# Ehd4 (EH domain-containing protein 4) in Mus musculus [Q9EQP2] (entries 1 to 240 of 480)

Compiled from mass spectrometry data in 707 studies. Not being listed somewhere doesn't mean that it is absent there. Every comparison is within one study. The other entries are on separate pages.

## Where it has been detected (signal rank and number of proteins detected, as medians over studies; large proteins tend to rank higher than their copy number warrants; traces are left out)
  glomeruli [rank 54 of 9700 (1 study)]
  lung endothelial cells [rank 22 of 900 (1 study)]
  dorsal root ganglion macrophages [rank 49 of 1900 (1 study)]
  glomerular endothelial cells [rank 89 of 4000 (1 study)]
  lung [rank 110 of 5000 (22 studies, middle half 70 to 160)]
  bEnd.3 cells [rank 130 of 5300 (2 studies)]
  kidney glomerulus [rank 180 of 8800 (1 study)]
  left atrium [rank 150 of 5300 (2 studies, 84 to 220)]
  right atrium [rank 160 of 5500 (2 studies, 100 to 220)]
  blood myeloid cells [rank 170 of 6000 (1 study)]
  preosteoclasts [rank 180 of 5600 (1 study)]
  mesangial cells [rank 150 of 3500 (1 study)]
  Hoxb8-derived macrophages [rank 240 of 5100 (2 studies)]
  macrophages [rank 270 of 5500 (2 studies, 230 to 310)]
  right ventricle [rank 310 of 4800 (4 studies, 250 to 400)]
  podocytes [rank 330 of 5500 (2 studies, 310 to 360)]
  aortic root [rank 230 of 2400 (1 study)]
  cultured microglia [rank 390 of 7000 (1 study)]
  muscle satellite cells [rank 240 of 2700 (1 study)]
  peripheral nerve [rank 260 of 2900 (1 study)]
  left ventricle [rank 330 of 4700 (6 studies, 200 to 420)]
  heart infarct border zone [rank 260 of 2900 (1 study)]
  KPK cells [rank 290 of 3700 (1 study)]
  bone marrow-derived macrophages [rank 290 of 3600 (13 studies, middle half 260 to 360)]
  gonadal white adipocytes [rank 430 of 7600 (1 study)]
  N9 microglia [rank 420 of 6300 (1 study)]
  cecal submucosal edema [rank 250 of 2100 (1 study)]
  KP-1 cells [rank 330 of 3600 (1 study)]
  C2C12 cells [rank 440 of 6100 (2 studies, 360 to 520)]
  C2C12 myotubes [rank 340 of 3700 (4 studies, 210 to 680)]
  forebrain [rank 490 of 7600 (1 study)]
  heart left ventricle [rank 290 of 2500 (8 studies, middle half 250 to 330)]
  cardiomyocytes [rank 240 of 1800 (3 studies, 220 to 400)]
  heart [rank 330 of 3300 (39 studies, middle half 260 to 440)]
  diaphragm [rank 460 of 6100 (1 study)]
  lung tumor [rank 420 of 5000 (2 studies, 330 to 520)]
  nucleus pulposus [rank 390 of 4300 (1 study)]
  intestinal epithelial cells [rank 510 of 7300 (1 study)]
  thoracic aorta [rank 400 of 4400 (2 studies, 350 to 450)]
  subcutaneous white adipose tissue [rank 470 of 5900 (2 studies, 300 to 640)]
  sciatic nerve [rank 460 of 5500 (6 studies, 220 to 650)]
  glomerulus [rank 400 of 4100 (4 studies, 170 to 1300)]
  heart endothelial cells [rank 180 of 820 (1 study)]
  muscle-tendon junction [rank 380 of 3400 (1 study)]
  microglia [rank 480 of 5600 (10 studies, middle half 400 to 580)]
  sublingual gland [rank 400 of 3900 (1 study)]
  LLC cells [rank 480 of 5500 (1 study)]
  superior mesenteric artery [rank 320 of 2400 (1 study)]
  brain endothelial cells [rank 360 of 3100 (7 studies, 140 to 1200)]
  aorta [rank 350 of 2800 (6 studies, 300 to 420)]
  alveolar macrophages [rank 440 of 4000 (1 study)]
  kidney (Mus musculus with Mouse kidney parvovirus) [rank 320 of 2100 (1 study)]
  immortalized macrophages [rank 420 of 3400 (2 studies, 320 to 530)]
  RAW264.7 cells [rank 520 of 4900 (5 studies, 180 to 660)]
  ear dermis [rank 350 of 2000 (1 study)]
  large intestine [rank 670 of 7300 (1 study)]
  bone marrow-derived dendritic cells (Mus musculus with Murine coronavirus) [rank 400 of 2600 (1 study)]
  tendon [rank 450 of 3000 (2 studies, 440 to 460)]
  intestinal smooth muscle [rank 260 of 960 (1 study)]
  stomach [rank 740 of 7700 (3 studies, 490 to 1200)]
  peritoneal macrophages [rank 700 of 6800 (1 study)]
  dorsal root ganglion [rank 750 of 7900 (3 studies, 480 to 1400)]
  alveolar type 2 cells [rank 520 of 3700 (1 study)]
  skeletal muscle endothelial cells [rank 240 of 810 (1 study)]
  spinal cord macrophages [rank 780 of 8400 (1 study)]
  aortic arch [rank 380 of 1900 (2 studies, 300 to 460)]
  back skin dermis [rank 380 of 1900 (1 study)]
  ML-1 cells [rank 730 of 7000 (1 study)]
  submandibular gland [rank 550 of 3900 (1 study)]
  liver sinusoidal endothelial cells [rank 720 of 6500 (1 study)]
  muscle stem cells [rank 690 of 5900 (2 studies, 490 to 880)]
  kidney [rank 640 of 5100 (27 studies, middle half 430 to 830)]
  cardiac outflow tract [rank 710 of 6200 (1 study)]
  B16-F10 cells [rank 780 of 7400 (1 study)]
  jejunum [rank 680 of 5400 (3 studies, 600 to 2600)]
  lung adenocarcinoma cells [rank 700 of 5500 (1 study)]
  BV-2 cells [rank 740 of 6000 (5 studies, 600 to 2300)]
  RAW264.7 cells (Mus musculus with Streptococcus suis) [rank 520 of 2800 (1 study)]
  osteoclasts [rank 570 of 3400 (1 study)]
  intestinal villus [rank 310 of 1000 (1 study)]
  J774A.1 cells [rank 750 of 5900 (1 study)]
  lung fibroblasts [rank 820 of 7100 (1 study)]
  ovary [rank 820 of 6900 (2 studies, 570 to 1100)]
  splenic red pulp macrophages [rank 790 of 6400 (1 study)]
  pancreatic cancer organoids [rank 710 of 5100 (1 study)]
  bone marrow monocytes [rank 650 of 4100 (1 study)]
  spleen [rank 800 of 6300 (12 studies, middle half 520 to 1000)]
  liver endothelial cells [rank 650 of 4100 (1 study)]
  bone marrow-derived dendritic cells [rank 550 of 2900 (2 studies, 380 to 720)]
  small mesenteric artery [rank 340 of 1100 (1 study)]
  IMG microglial cells [rank 910 of 7700 (2 studies, 740 to 1100)]
  colon epithelium (Mus musculus with Citrobacter rodentium) [rank 830 of 6300 (1 study)]
  pancreatic ductal adenocarcinoma xenograft (Homo sapiens with Mus musculus) [rank 550 of 2800 (1 study)]
  BMA3.1A7 cells [rank 780 of 5500 (1 study)]
  colon [rank 610 of 3400 (11 studies, middle half 560 to 790)]
  paw skin [rank 870 of 6900 (2 studies, 740 to 1000)]
  peritoneal mast cells [rank 720 of 4700 (1 study)]
  lung tumor-derived cells [rank 450 of 1800 (1 study)]
  epididymal white adipose tissue [rank 720 of 4600 (4 studies, 410 to 930)]
  distal colon [rank 820 of 6000 (1 study)]
  late 2-cell embryo [rank 770 of 5200 (2 studies, 730 to 810)]
  gonadal adipose tissue [rank 870 of 6400 (1 study)]
  immortalized bone marrow-derived macrophages [rank 730 of 4400 (5 studies, 340 to 940)]
  pancreatic islets [rank 850 of 5900 (5 studies, 520 to 1400)]
  proximal colon [rank 850 of 5900 (1 study)]
  muscle [rank 660 of 3500 (1 study)]
  gastric epithelial cells [rank 740 of 4400 (1 study)]
  MII oocytes [rank 820 of 5200 (3 studies, 790 to 900)]
  late 1-cell embryo [rank 830 of 5200 (2 studies, 780 to 890)]
  small intestine [rank 930 of 6000 (2 studies, 750 to 1100)]
  pancreatic cancer cells [rank 1000 of 7100 (1 study)]
  peritoneal exudate cells [rank 840 of 4700 (1 study)]
  AML cells [rank 920 of 5600 (1 study)]
  spinal cord neural stem cells [rank 900 of 5400 (1 study)]
  iKras PDAC cells [rank 880 of 5100 (1 study)]
  CLU177 cells [rank 800 of 4100 (1 study)]
  subcutaneous adipose tissue [rank 1000 of 6200 (2 studies, 420 to 1600)]
  small cell lung cancer cells [rank 960 of 5700 (1 study)]
  spleen B cells [rank 990 of 5900 (2 studies, 860 to 1100)]
  middle cerebral artery [rank 430 of 1100 (1 study)]
  B16 cells [rank 980 of 5600 (1 study)]
  liver-recruited macrophages [rank 900 of 4600 (1 study)]
  reticulocytes [rank 600 of 2000 (1 study)]
  1-cell embryo [rank 600 of 2000 (2 studies, 350 to 840)]
  lymph node T cells [rank 1100 of 7000 (1 study)]
  mini-oocytes [rank 1000 of 6000 (1 study)]
  bone marrow-derived macrophages (Mus musculus with Mycobacterium avium) [rank 630 of 2100 (1 study)]
  bone marrow [rank 900 of 4400 (4 studies, 580 to 1800)]
  colon (Mus musculus with Citrobacter rodentium) [rank 950 of 4700 (1 study)]
  primary myoblasts [rank 980 of 5000 (2 studies, 630 to 1300)]
  intestine [rank 1200 of 7600 (3 studies, 1200 to 2400)]
  Hepa 1-6 cells [rank 1200 of 7800 (1 study)]
  cecum [rank 900 of 4200 (1 study)]
  skin [rank 730 of 2600 (4 studies, 540 to 1600)]
  lung neutrophils [rank 900 of 4000 (2 studies, 250 to 1500)]
  kidney tubules [rank 1100 of 6100 (2 studies, 570 to 1700)]
  abscess interface (Mus musculus with Staphylococcus aureus) [rank 680 of 2200 (1 study)]
  germinal vesicle oocytes [rank 890 of 3800 (2 studies, 880 to 900)]
  skeletal muscle [rank 860 of 3500 (14 studies, middle half 590 to 1000)]
  bone marrow inflammatory monocytes [rank 1200 of 6700 (1 study)]
  kidney cortex [rank 620 of 1700 (2 studies, 580 to 650)]
  2-cell embryo [rank 640 of 1800 (2 studies, 460 to 810)]
  natural killer cells [rank 1000 of 4600 (2 studies, 670 to 1300)]
  LM3 cells [rank 1200 of 5800 (1 study)]
  AML12 cells [rank 970 of 4100 (3 studies, 340 to 1000)]
  forepaw [rank 900 of 3500 (1 study)]
  circle of Willis [rank 980 of 4000 (1 study)]
  pericytes [rank 1100 of 5000 (1 study)]
  cortical astrocytes [rank 1300 of 6500 (1 study)]
  cytotoxic T cells [rank 1300 of 6600 (5 studies, 260 to 2300)]
  flexor digitorum brevis muscle [rank 650 of 1700 (1 study)]
  visceral adipose tissue [rank 1300 of 6300 (2 studies, 340 to 2200)]
  4-cell embryo [rank 660 of 1700 (4 studies, 400 to 800)]
  B cells [rank 1200 of 6000 (3 studies, 1000 to 1400)]
  cortical GFP-negative cells [rank 1000 of 3900 (2 studies, 660 to 1400)]
  embryo [rank 1200 of 5400 (2 studies, 690 to 1700)]
  full-grown oocytes [rank 910 of 3200 (2 studies, 640 to 1200)]
  MEF cells [rank 1200 of 5100 (1 study)]
  Hoxb8 progenitor cells [rank 1100 of 4800 (1 study)]
  8-cell embryo [rank 710 of 1900 (4 studies, 370 to 870)]
  fibroblasts [rank 1300 of 6400 (2 studies, 1200 to 1400)]
  pancreas [rank 1400 of 7000 (3 studies, 1300 to 1700)]
  soleus muscle [rank 970 of 3500 (6 studies, 720 to 1000)]
  colon epithelial cells [rank 1100 of 4700 (5 studies, 940 to 1800)]
  cardiac endothelial cells [rank 770 of 2100 (1 study)]
  cornea [rank 560 of 1100 (1 study)]
  Th17 cells [rank 1100 of 4600 (2 studies, 1100 to 1200)]
  oocytes and preimplantation embryos [rank 870 of 2600 (1 study)]
  adipose tissue [rank 1400 of 6500 (1 study)]
  blood plasma [rank 850 of 2400 (1 study)]
  intestinal crypts [rank 1100 of 3800 (2 studies, 580 to 1600)]
  prostate [rank 970 of 3100 (2 studies, 860 to 1100)]
  triceps brachii muscle [rank 780 of 2000 (1 study)]
  Th2 cells [rank 1500 of 7200 (2 studies, 680 to 2300)]
  back skin [rank 1100 of 3600 (1 study)]
  γδT17 cells [rank 1400 of 6100 (1 study)]
  bone marrow pro/pre-B cells [rank 1200 of 4200 (1 study)]
  tibialis anterior muscle [rank 800 of 2000 (3 studies, 560 to 810)]
  thymus [rank 1600 of 7800 (3 studies, 1500 to 1600)]
  Ba/F3 cells [rank 1300 of 4900 (3 studies, 1100 to 1400)]
  monocytic MDSCs [rank 790 of 1900 (1 study)]
  extensor digitorum longus muscle [rank 1100 of 3400 (2 studies, 800 to 1300)]
  hematopoietic progenitor cells [rank 1500 of 6600 (1 study)]
  blood progenitor cells [rank 1700 of 8300 (1 study)]
  GT1-7 cells [rank 1100 of 3700 (1 study)]
  brown adipose tissue [rank 1300 of 4300 (7 studies, 710 to 2000)]
  activated B cells [rank 1700 of 7800 (2 studies, 1600 to 1800)]
  small intestine epithelium [rank 1300 of 4200 (2 studies, 800 to 1700)]
  hepatocellular carcinoma tumor [rank 640 of 1100 (1 study)]
  type II pneumocytes [rank 780 of 1600 (1 study)]
  Hoxb8-FL cells [rank 1000 of 2600 (1 study)]
  gastrocnemius muscle [rank 1100 of 3100 (6 studies, 840 to 1600)]
  embryonic fibroblasts [rank 1400 of 5300 (22 studies, middle half 1100 to 1800)]
  mast cells [rank 1600 of 6600 (1 study)]
  morula [rank 980 of 2400 (4 studies, 840 to 1300)]
  kidney medullary cells [rank 1300 of 4200 (1 study)]
  quadriceps muscle [rank 1300 of 4000 (3 studies, 850 to 1400)]
  oocytes [rank 1200 of 3600 (5 studies, 390 to 2700)]
  inhibitory forebrain neurons [rank 1200 of 3800 (1 study)]
  blastocyst [rank 1300 of 4300 (4 studies, 1100 to 1800)]
  NIH-3T3 cells [rank 1500 of 5300 (6 studies, 960 to 2500)]
  hepatoma cells [rank 1900 of 8600 (1 study)]
  metaphase II oocytes [rank 840 of 1600 (1 study)]
  tear fluid [rank 760 of 1300 (2 studies, 740 to 780)]
  kidney abscess (Mus musculus with Staphylococcus aureus) [rank 970 of 2100 (1 study)]
  leukemia stem cells [rank 1700 of 6100 (2 studies, 1600 to 1700)]
  mIMCD-3 cells [rank 1500 of 5100 (2 studies, 1400 to 1600)]
  gastruloids [rank 1500 of 5000 (1 study)]
  ileum (Mus musculus with Schistosoma mansoni) [rank 720 of 1100 (1 study)]
  lineage-negative bone marrow cells [rank 1400 of 4000 (1 study)]
  Hoxb8-derived neutrophils [rank 1400 of 3900 (1 study)]
  ileum [rank 890 of 1600 (3 studies, 710 to 960)]
  preMegE bone marrow progenitors [rank 1500 of 4200 (1 study)]
  striatum [rank 1700 of 5700 (7 studies, 850 to 3100)]
  CT26 cells [rank 1000 of 2100 (1 study)]
  skeletal muscle fibers [rank 980 of 1800 (1 study)]
  hypothalamus [rank 1800 of 6000 (5 studies, 890 to 2100)]
  CD8+ T cells [rank 1900 of 6700 (12 studies, middle half 1300 to 2200)]
  midbrain [rank 1600 of 5100 (1 study)]
  MH22a cells [rank 1800 of 6300 (1 study)]
  nucleus accumbens [rank 1700 of 5400 (1 study)]
  thalamus [rank 2200 of 8800 (1 study)]
  spermatocytes [rank 2000 of 7000 (1 study)]
  granulosa cells [rank 1400 of 3200 (1 study)]
  renal proximal tubule cells [rank 1100 of 2000 (1 study)]
  astrocytes [rank 2000 of 6800 (2 studies, 660 to 3300)]
  olfactory bulb [rank 1700 of 5200 (2 studies, 1600 to 1900)]
  head [rank 1900 of 5800 (1 study)]
  cancer-associated fibroblasts [rank 1900 of 5500 (1 study)]
  pre-B cells [rank 1400 of 3000 (2 studies, 1100 to 1700)]
  neural retina [rank 2000 of 6200 (2 studies, 1900 to 2100)]
  forearm bone [rank 2000 of 6400 (1 study)]
  calvaria [rank 1700 of 4600 (1 study)]
  cortex [rank 1900 of 5400 (2 studies, 1300 to 2500)]
  femur [rank 2100 of 6200 (1 study)]
  synovial fluid [rank 1200 of 2000 (1 study)]
  blood basophils [rank 1600 of 3700 (1 study)]
  calvarial osteoblasts [rank 1900 of 4800 (1 study)]
  posterior presomitic mesoderm [rank 2300 of 7400 (1 study)]
  MPC3 cells [rank 1400 of 2500 (1 study)]